Arabidopsis thaliana Phosphatidylinositol-specific phospholipase C X domain-containing protein (At4g34920) [AT4G34920]

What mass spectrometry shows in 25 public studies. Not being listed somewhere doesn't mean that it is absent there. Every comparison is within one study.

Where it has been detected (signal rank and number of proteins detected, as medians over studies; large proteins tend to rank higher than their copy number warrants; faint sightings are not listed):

root; no. 1400 of 6600 (5 studies, 1200 to 4600)
whole plant; no. 1500 of 4500 (4 studies, 1200 to 1900)
shoot; no. 1600 of 4800 (4 studies, 1500 to 2000)
cultured cells; no. 1400 of 3500 (1 study)
seedling; no. 2000 of 5600 (6 studies, 660 to 2900)
leaf epidermis; no. 1700 of 3700 (1 study)
leaf; no. 1700 of 3000 (5 studies, 1400 to 2100)
leaf epidermis (Arabidopsis thaliana with Fusarium graminearum); no. 2100 of 3600 (1 study)
rosette; no. 2600 of 4000 (2 studies, 1700 to 3400)

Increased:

leaves of 5-week-old Arabidopsis thaliana Col-0 plants | 8 h high light vs normal light | 2.4× (n=4)
whole seedlings of Arabidopsis thaliana Col-0 grown 3 days in the dark | 24 h white light vs 0 h (etiolated) | 2.1× (n=3)
whole seedlings of Arabidopsis thaliana Col-0 grown 3 days in the dark | 48 h white light vs 0 h (etiolated) | 2.8× (n=3)
whole seedlings of Arabidopsis thaliana Col-0 grown 3 days in the dark | 72 h white light vs 0 h (etiolated) | 3.8× (n=3)
whole seedlings of Arabidopsis thaliana Col-0 grown 3 days in the dark | 96 h white light vs 0 h (etiolated) | 3.4× (n=3)
Arabidopsis thaliana cell suspension cultures | light-grown vs dark-grown | quantified only in light (n=4)
Arabidopsis thaliana Col-0 plants | nitrogen starvation vs control with nitrogen | 1.7× (n=4)
Arabidopsis thaliana plants | carbon starvation vs control with carbon, in atg5 knockout | 2.1× (n=4)
Arabidopsis thaliana plants | nitrogen starvation vs control with nitrogen, in atg5 knockout | 1.6× (n=4)
Arabidopsis thaliana plants | carbon starvation vs control with carbon, in atg7 knockout | 2.2× (n=4); this study has 3 more such comparisons

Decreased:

Arabidopsis thaliana suspension cell cultures | phosphate vs phosphate-starved | 7.1× (n=4)
Arabidopsis thaliana suspension cell cultures | phosphite vs phosphate-starved | 4.9× (n=4)